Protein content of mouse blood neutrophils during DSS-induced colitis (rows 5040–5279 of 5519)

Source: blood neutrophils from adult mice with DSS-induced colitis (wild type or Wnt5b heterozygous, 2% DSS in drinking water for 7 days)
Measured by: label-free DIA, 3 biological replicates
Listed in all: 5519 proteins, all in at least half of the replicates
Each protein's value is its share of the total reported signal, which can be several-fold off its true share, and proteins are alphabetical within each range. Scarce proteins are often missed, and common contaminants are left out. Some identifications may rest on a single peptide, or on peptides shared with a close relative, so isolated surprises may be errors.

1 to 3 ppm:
A2m [Q6GQT1]
Aagab [Q8R2R3]
Abhd14b [Q8VCR7]
Acvrl1 [Q61288]
Adat2 [Q6P6J0]
Aff1 [O88573]
Aktip [Q64362]
Aldh1l1 [Q8R0Y6]
Aldh7a1 [Q9DBF1]
Alox15 [P39654]
Anapc5 [Q8BTZ4]
Aph1b [Q8C7N7]
Apoh [Q01339]
Arfip2 [Q8K221]
Arhgap6 [O54834]
Arnt [P53762]
Ascc1 [Q9D8Z1]
Atg16l2 [Q6KAU8]
Atp7a [Q64430]
Atxn1l [P0C7T6]
Banp [Q8VBU8]
Bap1 [Q99PU7]
Brd8 [Q8R3B7]
C1d [O35473]
C2cd2l [Q80X80]
Caap1 [Q8VDY9]
Camk1d [Q8BW96]
Capn7 [Q9R1S8]
Carnmt1 [Q80UY1]
Casp6 [O08738]
Ccdc186 [Q8C9S4]
Ccnl1 [Q52KE7]
Cdan1 [Q8CC12]
Cfap36 [Q8C6E0]
Chac2 [Q9CQG1]
Chaf1b [Q9D0N7]
Chtf8 [P0CG15]
Clcn7 [O70496]
Clec16a [Q80U30]
Clu [Q06890]
Cog8 [Q9JJA2]
Cox15 [Q8BJ03]
Cradd [O88843]
Cxcl1 [P12850]
Cyth2 [P63034]
Dap3 [Q9ER88]
Ddx47 [Q9CWX9]
Ddx56 [Q9D0R4]
Dennd2d [Q91VV4]
Desi1 [Q9CQT7]
Dhcr24 [Q8VCH6]
Dnaaf10 [Q8BGF3]
Dnajb4 [Q9D832]
Dnajc11 [Q5U458]
Dtnb [O70585]
Dusp1 [P28563]
Dusp6 [Q9DBB1]
Ehmt1 [Q5DW34]
Eif4ebp2 [P70445]
Elp4 [Q9ER73]
Enpp5 [Q9EQG7]
Esco1 [Q69Z69]
Evl [P70429]
Exog [Q8C163]
F11r [O88792]
Fam20b [Q8VCS3]
Fam91a1 [Q3UVG3]
Fbh1 [Q8K2I9]
Fbxl15 [Q91W61]
Fbxo33 [Q8VE08]
Fbxo42 [Q6PDJ6]
Fchsd1 [Q6PFY1]
Fer [P70451]
Flvcr1 [B2RXV4]
Fto [Q8BGW1]
Gaa [P70699]
Gcfc2 [Q8BKT3]
Gemin7 [Q9CWY4]
Gimap4 [Q99JY3]
Gins1 [Q9CZ15]
Glt1d1 [A4FUP9]
Gpr141 [Q7TQP0]
Gstk1 [Q9DCM2]
Gtf2h2 [Q9JIB4]
Haus1 [Q8BHX1]
Haus3 [Q8QZX2]
Hcar2 [Q9EP66]
Hddc2 [Q3SXD3]
Hira [Q61666]
Inip [Q3TXT3]
Ino80c [Q8BHA0]
Ints6l [Q8BND4]
Ip6k1 [Q6PD10]
Ipo13 [Q8K0C1]
Irf2bp1 [Q8R3Y8]
Itga2 [Q62469]
Kdm4a [Q8BW72]
Klhl9 [Q6ZPT1]
Kti12 [Q9D1R2]
Lbh [Q9CX60]
Ldlr [P35951]
Lin37 [Q9D8N6]
Lin9 [Q8C735]
Lrrc8d [Q8BGR2]
Ltbp1 [Q8CG19]
Macir [Q8VEB3]
Madd [Q80U28]
Maip1 [Q8BHE8]
Mavs [Q8VCF0]
Mbtd1 [Q6P5G3]
Mctp1 [E9PV86]
Med11 [Q9D8C6]
Med21 [Q9CQ39]
Med29 [Q9DB91]
Med30 [Q9CQI9]
Mettl13 [Q91YR5]
Mettl3 [Q8C3P7]
Mgat5 [Q8R4G6]
Mphosph8 [Q3TYA6]
Mrpl16 [Q99N93]
Mrpl32 [Q9DCI9]
Mrpl4 [Q9DCU6]
Mrpl53 [Q9D1H8]
Mrpl55 [Q9CZ83]
Mrps28 [Q9CY16]
Mrps9 [Q9D7N3]
Msl3 [Q9WVG9]
mt-Co3 [P00416]
Mtmr14 [Q8VEL2]
Mtpap [Q9D0D3]
Muc13 [P19467]
Mvk [Q9R008]
Nadsyn1 [Q711T7]
Ndrg2 [Q9QYG0]
Nfkbie [O54910]
Nfrkb [Q6PIJ4]
Nmt2 [O70311]
Nrros [Q8BMT4]
Nsd1 [O88491]
Nsmce1 [Q9D720]
Ntng2 [Q8R4F1]
Orc2 [Q60862]
Osbpl3 [Q9DBS9]
Pabir1 [Q9DB52]
Pcnt [P48725]
Pes1 [Q9EQ61]
Pet100 [P0DJE0]
Pex7 [P97865]
Phaf1 [Q922R1]
Piezo1 [E2JF22]
Pigu [Q8K358]
Pik3c2a [Q61194]
Pip5k1c [O70161]
Pls1 [Q3V0K9]
Poc5 [Q9DBS8]
Polr2j [O08740]
Pop4 [Q9CR08]
Ppcs [Q8VDG5]
Prkca [P20444]
Prkci [Q62074]
Prmt3 [Q922H1]
Ptpra [P18052]
Q8VE95, UPF0598 protein C8orf82 homolog
Q91WD4, UPF0415 protein C7orf25 homolog
Q9CR55, UPF0547 protein C16orf87 homolog
Rab11fip4 [Q8BQP8]
Rab11fip5 [Q8R361]
Rab23 [P35288]
Rara [P11416]
Rbm43 [Q99J64]
Rcn2 [Q8BP92]
Relch [Q148V7]
Rmnd5b [Q91YQ7]
Rnf170 [Q8CBG9]
Rnf34 [Q99KR6]
Rpap3 [Q9D706]
Rpp38 [Q80UU2]
S100a1 [P56565]
Samd1 [D3YXK1]
Scnm1 [Q8K136]
Sde2 [Q8K1J5]
Sdhaf2 [Q8C6I2]
Serpinb2 [P12388]
Setd1b [Q8CFT2]
Setdb1 [O88974]
Sfxn2 [Q925N2]
Sh2b1 [Q91ZM2]
Slamf1 [Q9QUM4]
Slc29a3 [Q99P65]
Slc30a5 [Q8R4H9]
Slc35b1 [P97858]
Slc38a10 [Q5I012]
Snx13 [Q6PHS6]
Stambpl1 [Q76N33]
Stx16 [Q8BVI5]
Supv3l1 [Q80YD1]
Taf13 [P61216]
Taf4b [G5E8Z2]
Tbc1d14 [Q8CGA2]
Tdrd3 [Q91W18]
Terf1 [P70371]
Tex10 [Q3URQ0]
Timm29 [Q8BGX2]
Tinf2 [Q9QXG9]
Tirap [Q99JY1]
Tlk2/Tlk1 [O55047]
Tmem175 [Q9CXY1]
Tmem179b [Q9CY24]
Top3b [Q9Z321]
Tor3a [Q9ER38]
Tp53bp1 [P70399]
Tp53rkb [Q99PW4]
Tpst2 [O88856]
Trim26 [Q99PN3]
Trip4 [Q9QXN3]
Tsen34 [Q8BMZ5]
Tspan31 [Q9CQ88]
Tsr2 [Q8C8T8]
Ttc7b [E9Q6P5]
Ttc9c [Q810A3]
Ttf2 [Q5NC05]
Ttpal [Q9D3D0]
Tut1 [Q8R3F9]
Tut4 [B2RX14]
Txndc15 [Q6P6J9]
Ube3b [Q9ES34]
Vps50 [Q8CI71]
Wdr89 [Q9D0R9]
Yipf6 [Q8BR70]
Zc3h10 [Q8R205]
Zcrb1 [Q9CZ96]
Zdhhc18 [Q5Y5T2]
Zer1 [Q80ZJ6]
Zfx [P17012]
Znf280c [Q6P3Y5]
Znf382 [B2RXC5]
Znf622 [Q91VY9]
Znf668 [Q8K2R5]
Znf800 [Q0VEE6]
Zswim8 [Q3UHH1]